PP_1475 (CAIB/BAIF family protein), Pseudomonas putida

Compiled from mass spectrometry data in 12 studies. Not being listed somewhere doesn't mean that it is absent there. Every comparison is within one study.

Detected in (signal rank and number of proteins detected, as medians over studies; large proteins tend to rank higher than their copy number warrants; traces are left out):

  cultured cells [rank 1200 of 2100 (12 studies, middle half 1100 to 1400)]

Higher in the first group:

  Pseudomonas putida KT2440 isoprenol-producing CRISPRi strains; CRISPRi of PP_0812, PP_0815 vs control strain: 2.8x (n=3)
  Pseudomonas putida KT2440 CRISPRi strains engineered for isoprenol production; CRISPRi PP_0368+PP_0812+PP_0813+PP_0815 vs control strain: 1.8x (n=3)
  Pseudomonas putida KT2440 CRISPRi strains engineered for isoprenol production; CRISPRi PP_0813+PP_0814+PP_0815 vs control strain: 1.7x (n=3)
  Pseudomonas putida KT2440 cells in early exponential growth; 0.2 mM NaF vs no NaF in crcB deletion: 1.6x (n=3)

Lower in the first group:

  engineered Pseudomonas putida KT2440 strain grown in M9 minimal medium; p-coumarate added to D-alanine and L-malate vs D-alanine and L-malate alone: 2x (n=3)
  Pseudomonas putida KT2440 strain HGL0638 cultured in M9 glucose medium; isoprenol vs no isoprenol: 1.6x (n=3)